# Vitis vinifera Uncharacterized protein (VIT_05s0077g02140) [F6H6Y0]

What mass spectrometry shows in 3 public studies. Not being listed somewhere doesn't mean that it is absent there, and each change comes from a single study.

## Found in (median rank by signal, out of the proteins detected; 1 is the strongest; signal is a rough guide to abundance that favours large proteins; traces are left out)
berry skin  no. 72 of 1000 (1 study)
berry skin (Vitis vinifera with Vitis labrusca)  no. 100 of 820 (1 study)
berry skin (Vitis vinifera with Vitis berlandieri with Vitis riparia)  no. 120 of 1000 (1 study)
young leaf (Vitis vinifera with Grapevine red blotch virus)  no. 430 of 2400 (1 study)
young leaf  no. 480 of 2400 (1 study)
leaf (Vitis vinifera with Grapevine red blotch virus)  no. 700 of 3000 (1 study)
leaf  no. 720 of 2900 (1 study)
berry mesocarp  no. 640 of 1400 (1 study)
leaf petiole (Vitis vinifera with Grapevine red blotch virus)  no. 1900 of 4000 (1 study)

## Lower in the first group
veraison vs pre-veraison [berry mesocarp of Niagara Rosada grapevine]: 2.4-fold (n=3)
post-veraison vs pre-veraison [berry mesocarp of Niagara Rosada grapevine]: 8-fold (n=3)
post-veraison vs veraison [berry mesocarp of Niagara Rosada grapevine]: 3.3-fold (n=3)